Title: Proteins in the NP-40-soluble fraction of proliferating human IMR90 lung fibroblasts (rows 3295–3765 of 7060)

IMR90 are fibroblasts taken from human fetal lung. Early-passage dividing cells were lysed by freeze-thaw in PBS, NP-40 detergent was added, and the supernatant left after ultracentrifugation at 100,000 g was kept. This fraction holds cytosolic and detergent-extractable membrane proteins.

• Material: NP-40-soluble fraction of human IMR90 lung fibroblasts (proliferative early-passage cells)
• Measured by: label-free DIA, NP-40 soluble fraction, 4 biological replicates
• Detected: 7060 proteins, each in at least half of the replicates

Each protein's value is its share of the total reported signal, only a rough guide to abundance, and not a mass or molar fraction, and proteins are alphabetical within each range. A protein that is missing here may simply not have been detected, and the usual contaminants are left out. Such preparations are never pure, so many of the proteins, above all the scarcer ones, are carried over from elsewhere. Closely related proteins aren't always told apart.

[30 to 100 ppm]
Angio-associated migratory cell protein (AAMP); Alpha-aminoadipic semialdehyde synthase, mitochondrial (AASS); ATP-binding cassette sub-family B member 6 (ABCB6); Iron-sulfur clusters transporter ABCB7, mitochondrial (ABCB7); ATP-binding cassette sub-family C member 4 (ABCC4); Alpha/beta hydrolase domain-containing protein 17B (ABHD17B); BRISC complex subunit Abraxas 2 (ABRAXAS2); Arf-GAP with coiled-coil, ANK repeat and PH domain-containing protein 2 (ACAP2); Adhesion G protein-coupled receptor E5 (ADGRE5); Adhesion G-protein coupled receptor G1 (ADGRG1); 2-aminoethanethiol dioxygenase (ADO); N(4)-(beta-N-acetylglucosaminyl)-L-asparaginase (AGA); Adenylate kinase isoenzyme 5 (AK5); UDP-N-acetylglucosamine transferase subunit ALG13 (ALG13); Alpha-ketoglutarate-dependent dioxygenase alkB homolog 4 (ALKBH4); RNA demethylase ALKBH5 (ALKBH5); Probable RNA/DNA demethylase ALKBH6 (ALKBH6); Amphiphysin (AMPH); Anaphase-promoting complex subunit 7 (ANAPC7); AP-2 complex subunit alpha-2 (AP2A2); AP-3 complex subunit delta-1 (AP3D1); AP-3 complex subunit mu-2 (AP3M2); AP-4 complex subunit sigma-1 (AP4S1); AP-5 complex subunit sigma-1 (AP5S1); Protein APCDD1-like (APCDD1L); DNA dC->dU-editing enzyme APOBEC-3B (APOBEC3B); Serine/threonine-protein kinase A-Raf (ARAF).
Arf-GAP with Rho-GAP domain, ANK repeat and PH domain-containing protein 1 (ARAP1); Rho GTPase-activating protein 17 (ARHGAP17); Rho guanine nucleotide exchange factor 1 (ARHGEF1); ADP-ribosylation factor-like protein 10 (ARL10); ADP-ribosylation factor-like protein 2-binding protein (ARL2BP); Armadillo repeat-containing protein 8 (ARMC8); Ankyrin repeat and SOCS box protein 6 (ASB6); Argininosuccinate synthase (ASS1); Atlastin-1 (ATL1); Phospholipid-transporting ATPase IG (ATP11C); V-type proton ATPase 116 kDa subunit a 1 (ATP6V0A1); ATP synthase mitochondrial F1 complex assembly factor 1 (ATPAF1); ATP synthase mitochondrial F1 complex assembly factor 2 (ATPAF2); Beta-1,3-glucosyltransferase (B3GLCT); BAG family molecular chaperone regulator 5 (BAG5); 2-oxoisovalerate dehydrogenase subunit alpha, mitochondrial (BCKDHA); Biogenesis of lysosome-related organelles complex 1 subunit 6 (BLOC1S6); Lys-63-specific deubiquitinase BRCC36 (BRCC3); Uncharacterized protein C14orf119 (C14orf119); UPF0538 protein C2orf76 (C2orf76); Carbonic anhydrase 12 (CA12); Cell adhesion molecule 1 (CADM1); Peripheral plasma membrane protein CASK (CASK); Cell division cycle and apoptosis regulator protein 1 (CCAR1); Coiled-coil domain-containing protein 9B (CCDC9B); Cyclin-A2 (CCNA2); Cyclin-C (CCNC).
CD2-associated protein (CD2AP); CD2 antigen cytoplasmic tail-binding protein 2 (CD2BP2); Cell division cycle protein 23 homolog (CDC23); Sororin (CDCA5); Cadherin-13 (CDH13); Cysteine dioxygenase type 1 (CDO1); Centrosomal protein of 41 kDa (CEP41); Serine/threonine-protein kinase Chk1 (CHEK1); Calcium homeostasis endoplasmic reticulum protein (CHERP); Cysteine-rich hydrophobic domain-containing protein 2 (CHIC2); Choline kinase alpha (CHKA); Rab proteins geranylgeranyltransferase component A 2 (CHML); Charged multivesicular body protein 4a (CHMP4A); Charged multivesicular body protein 7 (CHMP7); N-chimaerin (CHN1); Cytoskeleton-associated protein 5 (CKAP5); CAP-Gly domain-containing linker protein 1 (CLIP1); Mitochondrial disaggregase (CLPB); COX assembly mitochondrial protein homolog (CMC1); Cms1 ribosomal small subunit homolog (CMSS1); CCR4-NOT transcription complex subunit 7 (CNOT7); CCR4-NOT transcription complex subunit 9 (CNOT9); Conserved oligomeric Golgi complex subunit 8 (COG8); Collagen alpha-1(XVIII) chain (COL18A1); Collagen alpha-1(V) chain (COL5A1); Collagen alpha-2(V) chain (COL5A2); COMM domain-containing protein 2 (COMMD2).
Coatomer subunit gamma-2 (COPG2); Ubiquinone biosynthesis protein COQ9, mitochondrial (COQ9); Heme A synthase COX15 (COX15); Cytochrome c oxidase assembly protein COX18, mitochondrial (COX18); Cytochrome c oxidase subunit 7A2-like, mitochondrial (COX7A2L); Cellular retinoic acid-binding protein 2 (CRABP2); Cyclic AMP-responsive element-binding protein 1 (CREB1); Protein disulfide isomerase CRELD2 (CRELD2); Cytokine receptor-like factor 3 (CRLF3); Cleavage stimulation factor subunit 2 tau variant (CSTF2T); Carboxy-terminal domain RNA polymerase II polypeptide A small phosphatase 1 (CTDSP1); Catenin alpha-2 (CTNNA2); Catenin delta-1 (CTNND1); CTP synthase 2 (CTPS2); Cytochrome b-245 light chain (CYBA); Cytochrome P450 2U1 (CYP2U1); Dystroglycan 1 (DAG1); Diacylglycerol lipase-beta (DAGLB); Small ribosomal subunit protein mS29 (DAP3); mRNA-decapping enzyme 1A (DCP1A); Dynactin subunit 4 (DCTN4); DCN1-like protein 3 (DCUN1D3); DCN1-like protein 4 (DCUN1D4); DNA damage-binding protein 2 (DDB2); Dihydroorotate dehydrogenase (quinone), mitochondrial (DHODH); Dickkopf-related protein 3 (DKK3); Disks large homolog 1 (DLG1).
Dolichyldiphosphatase 1 (DOLPP1); Zinc finger protein ubi-d4 (DPF2); Dermatan-sulfate epimerase (DSE); Desmoplakin (DSP); Dual specificity protein phosphatase 14 (DUSP14); Dual specificity protein phosphatase 23 (DUSP23); Protein ecdysoneless homolog (ECD); Proteasome adapter and scaffold protein ECM29 (ECPAS); Eukaryotic elongation factor 2 kinase (EEF2K); EGF-containing fibulin-like extracellular matrix protein 2 (EFEMP2); Egl nine homolog 1 (EGLN1); Translation initiation factor eIF2B subunit epsilon (EIF2B5); Engulfment and cell motility protein 2 (ELMO2); Elongator complex protein 2 (ELP2); Elongator complex protein 3 (ELP3); EPM2A-interacting protein 1 (EPM2AIP1); Erlin-1 (ERLIN1); Exocyst complex component 2 (EXOC2); Exostosin-like 2 (EXTL2); Coagulation factor XIII A chain (F13A1); Acyl-CoA (8-3)-desaturase (FADS1); FAS-associated factor 2 (FAF2); Protein FAM210A (FAM210A); Protein FAM91A1 (FAM91A1); Fatty acyl-CoA reductase 1 (FAR1); Phenylalanine--tRNA ligase, mitochondrial (FARS2); F-box only protein 44 (FBXO44).
Protein fem-1 homolog B (FEM1B); FGGY carbohydrate kinase domain-containing protein (FGGY); Peptidyl-prolyl cis-trans isomerase FKBP14 (FKBP14); FK506-binding protein 15 (FKBP15); Ribitol 5-phosphate transferase FKRP (FKRP); Fos-related antigen 2 (FOSL2); Alpha-ketoglutarate-dependent dioxygenase FTO (FTO); Frizzled-6 (FZD6); Glucose-6-phosphatase 3 (G6PC3); Lysosomal alpha-glucosidase (GAA); Large ribosomal subunit protein mL64 (GADD45GIP1); Polypeptide N-acetylgalactosaminyltransferase 6 (GALNT6); Stalled ribosome sensor GCN1 (GCN1); GDP-D-glucose phosphorylase 1 (GDPGP1); GTP-binding protein GEM (GEM); Gem-associated protein 6 (GEMIN6); GRB10-interacting GYF protein 2 (GIGYF2); ARF GTPase-activating protein GIT1 (GIT1); Glycosyltransferase 8 domain-containing protein 2 (GLT8D2); GMP reductase 1 (GMPR); N-acetylglucosamine-1-phosphotransferase subunit gamma (GNPTG); Golgin subfamily A member 4 (GOLGA4); Golgin subfamily B member 1 (GOLGB1); Protein GOLM2 (GOLM2); G protein-coupled receptor 107 (GPR107); G-rich sequence factor 1 (GRSF1); Glucoside xylosyltransferase 1 (GXYLT1).
Histone H1.10 (H1-10); Very-long-chain (3R)-3-hydroxyacyl-CoA dehydratase 2 (HACD2); 2-hydroxyacyl-CoA lyase 1 (HACL1); HAUS augmin-like complex subunit 1 (HAUS1); HBS1-like protein (HBS1L); Histone deacetylase 7 (HDAC7); HIRA-interacting protein 3 (HIRIP3); Protein Hook homolog 3 (HOOK3); Heparan-sulfate 6-O-sulfotransferase 1 (HS6ST1); 3-keto-steroid reductase/17-beta-hydroxysteroid dehydrogenase 7 (HSD17B7); 17S U2 SnRNP complex component HTATSF1 (HTATSF1); Checkpoint protein HUS1 (HUS1); Hyccin (HYCC1); Protein-S-isoprenylcysteine O-methyltransferase (ICMT); Interferon-induced protein with tetratricopeptide repeats 5 (IFIT5); Protein IMPACT (IMPACT); Interferon regulatory factor 2-binding protein 2 (IRF2BP2); Probable E3 ubiquitin-protein ligase IRF2BPL (IRF2BPL); Integrin alpha-11 (ITGA11); Protein IWS1 homolog (IWS1); Junction plakoglobin (JUP); BTB/POZ domain-containing protein KCTD12 (KCTD12); Uncharacterized protein KIAA2013 (KIAA2013); Kinesin-like protein KIF1C (KIF1C); Kinesin-like protein KIF2C (KIF2C); Kinesin light chain 2 (KLC2); Kelch-like protein 22 (KLHL22).
Keratin, type I cytoskeletal 19 (KRT19); Keratin, type II cytoskeletal 8 (KRT8); La-related protein 4B (LARP4B); La-related protein 6 (LARP6); Lipid droplet assembly factor 1 (LDAF1); Leukemia inhibitory factor receptor (LIFR); LIM and cysteine-rich domains protein 1 (LMCD1); Lamin-B1 (LMNB1); Low-density lipoprotein receptor-related protein 8 (LRP8); Leucine-rich PPR motif-containing protein, mitochondrial (LRPPRC); Leucine-rich repeat-containing protein 42 (LRRC42); Volume-regulated anion channel subunit LRRC8A (LRRC8A); Leucine-rich repeat flightless-interacting protein 1 (LRRFIP1); LysM and putative peptidoglycan-binding domain-containing protein 1 (LYSMD1); Microtubule actin crosslinking factor 1 (MACF1); Mastermind-like protein 2 (MAML2); Epididymis-specific alpha-mannosidase (MAN2B2); Alpha-mannosidase 2C1 (MAN2C1); Beta-mannosidase (MANBA); Microtubule associated protein 1A (MAP1A); Protein max (MAX); MAP3K12-binding inhibitory protein 1 (MBIP); Membrane-bound glycerophospholipid O-acyltransferase 2 (MBOAT2); Induced myeloid leukemia cell differentiation protein Mcl-1 (MCL1); Mitochondrial calcium uniporter regulator 1 (MCUR1); NADP-dependent malic enzyme, mitochondrial (ME3); eEF1A lysine and N-terminal methyltransferase (METTL13).
RNA N(6)-adenosine-methyltransferase METTL16 (METTL16); UNC93-like protein MFSD11 (MFSD11); Major facilitator superfamily domain-containing protein 9 (MFSD9); [F-actin]-monooxygenase MICAL1 (MICAL1); Mesoderm induction early response protein 1 (MIER1); Ubiquitin carboxyl-terminal hydrolase MINDY-1 (MINDY1); MAP kinase-interacting serine/threonine-protein kinase 1 (MKNK1); Neprilysin (MME); Interstitial collagenase (MMP1); 72 kDa type IV collagenase (MMP2); Motile sperm domain-containing protein 1 (MOSPD1); Multiple PDZ domain protein (MPDZ); Ras-related protein M-Ras (MRAS); Double-strand break repair protein MRE11 (MRE11); rRNA methyltransferase 3, mitochondrial (MRM3); Large ribosomal subunit protein mL40 (MRPL40); Large ribosomal subunit protein mL51 (MRPL51); Small ribosomal subunit protein mS23 (MRPS23); Small ribosomal subunit protein mS33 (MRPS33); Small ribosomal subunit protein bS6m (MRPS6); Male-specific lethal 1 homolog (MSL1); Protein LYRIC (MTDH); Monofunctional C1-tetrahydrofolate synthase, mitochondrial (MTHFD1L); Phosphatidylinositol-3,5-bisphosphate 3-phosphatase MTMR2 (MTMR2); Mitochondrial transcription rescue factor 1 (MTRES1); NAD kinase 2, mitochondrial (NADK2); Nicotinate phosphoribosyltransferase (NAPRT).
Condensin complex subunit 2 (NCAPH); Nuclear cap-binding protein subunit 3 (NCBP3); Neurochondrin (NCDN); SH2/SH3 adapter protein NCK1 (NCK1); NCK-interacting protein with SH3 domain (NCKIPSD); Nucleoporin NDC1 (NDC1); Nuclear distribution protein nudE-like 1 (NDEL1); NEDD4 family-interacting protein 1 (NDFIP1); Protein arginine methyltransferase NDUFAF7, mitochondrial (NDUFAF7); Adaptin ear-binding coat-associated protein 1 (NECAP1); Serine/threonine-protein kinase Nek7 (NEK7); Serine/threonine-protein kinase Nek9 (NEK9); Negative elongation factor A (NELFA); Ribosome quality control complex subunit NEMF (NEMF); Nexilin (NEXN); Peptide-N(4)-(N-acetyl-beta-glucosaminyl)asparagine amidase (NGLY1); NHL repeat-containing protein 3 (NHLRC3); Nitric oxide-associated protein 1 (NOA1); Neurogenic locus notch homolog protein 2 (NOTCH2); Neurogenic locus notch homolog protein 3 (NOTCH3); Probable aminopeptidase NPEPL1 (NPEPL1); Nuclear receptor-binding factor 2 (NRBF2); RNA cytosine C(5)-methyltransferase NSUN2 (NSUN2); Cytosolic Fe-S cluster assembly factor NUBP2 (NUBP2); Nucleoporin Nup37 (NUP37); Prolyl 3-hydroxylase OGFOD1 (OGFOD1); Calcium release-activated calcium channel protein 1 (ORAI1).
Oncostatin-M-specific receptor subunit beta (OSMR); P2X purinoceptor 4 (P2RX4); Transmembrane prolyl 4-hydroxylase (P4HTM); PPP2R1A-PPP2R2A-interacting phosphatase regulator 1 (PABIR1); Phosphofurin acidic cluster sorting protein 1 (PACS1); Platelet-activating factor acetylhydrolase 2, cytoplasmic (PAFAH2); Polyadenylate-binding protein-interacting protein 2 (PAIP2); PRKC apoptosis WT1 regulator protein (PAWR); Pterin-4-alpha-carbinolamine dehydratase 2 (PCBD2); Phosphoenolpyruvate carboxykinase [GTP], mitochondrial (PCK2); Dual specificity calcium/calmodulin-dependent 3',5'-cyclic nucleotide phosphodiesterase 1C (PDE1C); Platelet-derived growth factor receptor alpha (PDGFRA); Protein disulfide-isomerase A5 (PDIA5); 3-phosphoinositide-dependent protein kinase 1 (PDPK1); Pyruvate dehydrogenase phosphatase regulatory subunit, mitochondrial (PDPR); p53 and DNA damage-regulated protein 1 (PDRG1); Peroxisomal biogenesis factor 19 (PEX19); 6-phosphofructo-2-kinase/fructose-2,6-bisphosphatase 3 (PFKFB3); Phosphoglucomutase-like protein 5 (PGM5); Piezo-type mechanosensitive ion channel component 1 (PIEZO1); Phosphatidylinositol 5-phosphate 4-kinase type-2 beta (PIP4K2B); Polycystin-2 (PKD2); PI-PLC X domain-containing protein 1 (PLCXD1); DNA-directed RNA polymerase II subunit RPB3 (POLR2C); DNA-directed RNA polymerase II subunit RPB4 (POLR2D); DNA-directed RNA polymerase III subunit RPC2 (POLR3B); Protection of telomeres protein 1 (POT1).
Putative beta-actin-like protein 3 (POTEKP); Phosphopantothenoylcysteine decarboxylase (PPCDC); Liprin-beta-1 (PPFIBP1); Protein phosphatase 1A (PPM1A); Protoporphyrinogen oxidase (PPOX); Nuclear inhibitor of protein phosphatase 1 (PPP1R8); Serine/threonine-protein phosphatase 6 regulatory subunit 1 (PPP6R1); Protein phosphatase PTC7 homolog (PPTC7); Peptidylprolyl isomerase domain and WD repeat-containing protein 1 (PPWD1); DNA primase large subunit (PRIM2); cAMP-dependent protein kinase catalytic subunit beta (PRKACB); cGMP-dependent protein kinase 1 (PRKG1); U4/U6 small nuclear ribonucleoprotein Prp31 (PRPF31); U4/U6 small nuclear ribonucleoprotein Prp4 (PRPF4); Pre-mRNA-processing factor 40 homolog A (PRPF40A); Proteasome activator complex subunit 4 (PSME4); Tyrosine-protein phosphatase non-receptor type 23 (PTPN23); 6-pyruvoyl tetrahydrobiopterin synthase (PTS); Pseudouridine-5'-phosphatase (PUDP); PX domain-containing protein kinase-like protein (PXK); Partner of Y14 and mago (PYM1); Glutaminyl-peptide cyclotransferase-like protein (QPCTL); Ras-related protein Rab-2B (RAB2B); Rab GTPase-binding effector protein 1 (RABEP1); E3 ubiquitin-protein ligase RAD18 (RAD18); Ras-specific guanine nucleotide-releasing factor RalGPS2 (RALGPS2); Ras GTPase-activating protein 3 (RASA3).
RNA-binding protein 14 (RBM14); Splicing factor 45 (RBM17); Calcipressin-3 (RCAN3); All-trans-retinol 13,14-reductase (RETSAT); MHC class II regulatory factor RFX1 (RFX1); E3 ubiquitin-protein ligase RING1 (RING1); Rho-related GTP-binding protein RhoE (RND3); Large ribosomal subunit protein eL15 (RPL15); Large ribosomal subunit protein eL18 (RPL18); Large ribosomal subunit protein eL20 (RPL18A); Large ribosomal subunit protein eL32 (RPL32); Large ribosomal subunit protein eL6 (RPL6); Large ribosomal subunit protein uL30 (RPL7); Large ribosomal subunit protein eL8 (RPL7A); Small ribosomal subunit protein uS19 (RPS15); Ras-related GTP-binding protein A (RRAGA); Reticulon-3 (RTN3); Protein RUFY3 (RUFY3); SAC3 domain-containing protein 1 (SAC3D1); Histone deacetylase complex subunit SAP30 (SAP30); Scavenger receptor class F member 2 (SCARF2); Sec1 family domain-containing protein 2 (SCFD2); Protein scribble homolog (SCRIB); Secernin-2 (SCRN2); Splicing regulator SDE2 (SDE2); Succinate dehydrogenase cytochrome b560 subunit, mitochondrial (SDHC); Epimerase family protein SDR39U1 (SDR39U1).
Signal peptidase complex catalytic subunit SEC11C (SEC11C); Vesicle-trafficking protein SEC22a (SEC22A); Selenoprotein M (SELENOM); Semaphorin-5A (SEMA5A); Small EDRK-rich factor 2 (SERF2); Serpin B7 (SERPINB7); Serpin B9 (SERPINB9); Splicing factor, suppressor of white-apricot homolog (SFSWAP); Phosphatidylcholine:ceramide cholinephosphotransferase 2 (SGMS2); Sphingosine-1-phosphate phosphatase 1 (SGPP1); SH2 domain-containing protein 4A (SH2D4A); SHC SH2 domain-binding protein 1 (SHCBP1); SID1 transmembrane family member 2 (SIDT2); Solute carrier family 12 member 2 (SLC12A2); Monocarboxylate transporter 2 (SLC16A7); Solute carrier family 25 member 32 (SLC25A32); Mitochondrial outer membrane protein SLC25A46 (SLC25A46); High affinity copper uptake protein 1 (SLC31A1); Solute carrier family 35 member C2 (SLC35C2); Zinc transporter SLC39A7 (SLC39A7); Kanadaptin (SLC4A1AP); Mothers against decapentaplegic homolog 4 (SMAD4); SWI/SNF-related matrix-associated actin-dependent regulator of chromatin subfamily A member 5 (SMARCA5); SWI/SNF-related matrix-associated actin-dependent regulator of chromatin subfamily B member 1 (SMARCB1); Structural maintenance of chromosomes flexible hinge domain-containing protein 1 (SMCHD1); Small integral membrane protein 12 (SMIM12); Small integral membrane protein 20 (SMIM20).
Cyclic GMP-AMP phosphodiesterase SMPDL3A (SMPDL3A); E3 ubiquitin-protein ligase SMURF2 (SMURF2); SNARE-associated protein Snapin (SNAPIN); SNW domain-containing protein 1 (SNW1); Sorting nexin-11 (SNX11); Sorting nexin-15 (SNX15); Kinetochore protein Spc25 (SPC25); 28S rRNA (uridine-N(3))-methyltransferase (SPOUT1); Proto-oncogene tyrosine-protein kinase Src (SRC); Sulfiredoxin-1 (SRXN1); Single-stranded DNA-binding protein 4 (SSBP4); Striatin (STRN); Steryl-sulfatase (STS); Symplekin (SYMPK); Synaptotagmin-11 (SYT11); Transcription initiation factor TFIID subunit 10 (TAF10); Deoxyribonuclease TATDN1 (TATDN1); Tax1-binding protein 1 (TAX1BP1); TBC1 domain family member 2A (TBC1D2); TBC1 domain family member 22A (TBC1D22A); TBC1 domain family member 5 (TBC1D5); TATA-box-binding protein (TBP); Teneurin-3 (TENM3); Testin (TES); Transforming growth factor beta-1 proprotein (TGFB1); Protein THEM6 (THEM6); Cytotoxic granule associated RNA binding protein TIA1 (TIA1).
Mitochondrial import inner membrane translocase subunit Tim21 (TIMM21); Mitochondrial import inner membrane translocase subunit Tim29 (TIMM29); Triokinase/FMN cyclase (TKFC); Translation machinery-associated protein 16 (TMA16); Transmembrane and coiled-coil domain-containing protein 3 (TMCO3); Transmembrane protein 120A (TMEM120A); Complex I assembly factor TMEM126B, mitochondrial (TMEM126B); Endosomal/lysosomal proton channel TMEM175 (TMEM175); Transmembrane protein 248 (TMEM248); Transmembrane protein 87B (TMEM87B); Thiol S-methyltransferase TMT1A (TMT1A); Tumor necrosis factor receptor superfamily member 10A (TNFRSF10A); 182 kDa tankyrase-1-binding protein (TNKS1BP1); Tensin-3 (TNS3); DNA topoisomerase 1 (TOP1); Torsin-1A-interacting protein 2 (TOR1AIP2); Torsin-4A (TOR4A); EKC/KEOPS complex subunit TP53RK (TP53RK); Protein-tyrosine sulfotransferase 1 (TPST1); Protein-tyrosine sulfotransferase 2 (TPST2); Trafficking protein particle complex subunit 2-like protein (TRAPPC2L); Trafficking protein particle complex subunit 6B (TRAPPC6B); Tripartite motif-containing protein 16 (TRIM16); E3 ubiquitin/ISG15 ligase TRIM25 (TRIM25); Cdc42-interacting protein 4 (TRIP10); tRNA (guanine(37)-N(1))-methyltransferase (TRMT5); Transient receptor potential cation channel subfamily V member 2 (TRPV2).
tRNA-splicing endonuclease subunit Sen2 (TSEN2); Tsukushi (TSKU); Translin-associated protein X (TSNAX); Tetraspanin-10 (TSPAN10); Tetraspanin (TSPAN9); Pre-rRNA-processing protein TSR2 homolog (TSR2); Gamma-taxilin (TXLNG); Thioredoxin domain-containing protein 15 (TXNDC15); Thioredoxin reductase 2, mitochondrial (TXNRD2); Ubiquitin-associated domain-containing protein 1 (UBAC1); Ubiquitin-associated protein 1 (UBAP1); Ubiquitin-associated and SH3 domain-containing protein B (UBASH3B); Ubiquitin-conjugating enzyme E2 G1 (UBE2G1); Ubiquitin-like protein 7 (UBL7); Upstream-binding protein 1 (UBP1); Ubiquilin-4 (UBQLN4); Ubiquitin domain-containing protein 2 (UBTD2); Uridine-cytidine kinase 1 (UCK1); Protein unc-93 homolog B1 (UNC93B1); U6 snRNA phosphodiesterase 1 (USB1); Vesicle transport protein USE1 (USE1); UV radiation resistance-associated gene protein (UVRAG); UDP-glucuronic acid decarboxylase 1 (UXS1); von Hippel-Lindau disease tumor suppressor (VHL); Vacuolar protein sorting-associated protein 37A (VPS37A); Vacuolar protein sorting-associated protein 37B (VPS37B); Vacuolar protein sorting-associated protein 52 homolog (VPS52).
WW domain-binding protein 11 (WBP11); WD repeat-containing protein 26 (WDR26); WD repeat-containing protein 48 (WDR48); WD repeat-containing protein 91 (WDR91); Exportin-6 (XPO6); ATP-dependent zinc metalloprotease YME1L1 (YME1L1); Palmitoyltransferase ZDHHC20 (ZDHHC20); Zinc finger TRAF-type-containing protein 1 (ZFTRAF1); Zinc finger MIZ domain-containing protein 1 (ZMIZ1); Zinc finger protein 148 (ZNF148); DBIRD complex subunit ZNF326 (ZNF326); Zinc finger HIT domain-containing protein 2 (ZNHIT2).